**Chlorocebus sabaeus DAD1 (Dolichyl-diphosphooligosaccharide--protein glycosyltransferase subunit DAD1)**

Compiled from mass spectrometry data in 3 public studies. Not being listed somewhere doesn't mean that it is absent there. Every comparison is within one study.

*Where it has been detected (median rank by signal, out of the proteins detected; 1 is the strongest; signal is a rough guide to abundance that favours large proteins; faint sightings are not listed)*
- COS-7 cells [rank 360 of 7900 (1 study)]
- Vero E6 cells (Chlorocebus sabaeus with Severe acute respiratory syndrome coronavirus 2) [rank 3300 of 5300 (2 studies, 3000 to 3600)]
- Vero E6 cells [rank 3600 of 6100 (1 study)]